## Chaetomium thermophilum CTHT_0069950 – asparagine--tRNA ligase

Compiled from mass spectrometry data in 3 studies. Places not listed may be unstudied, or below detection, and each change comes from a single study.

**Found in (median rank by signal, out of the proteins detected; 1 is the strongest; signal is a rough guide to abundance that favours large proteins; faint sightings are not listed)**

* mycelium; #390 of 3700 (1 study)
* cultured cells; #510 of 5000 (1 study)

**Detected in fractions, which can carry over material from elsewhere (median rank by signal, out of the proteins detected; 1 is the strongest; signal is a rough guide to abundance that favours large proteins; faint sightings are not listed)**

* cultured cells, high-molecular-weight SEC fractions; #170 of 3000 (1 study)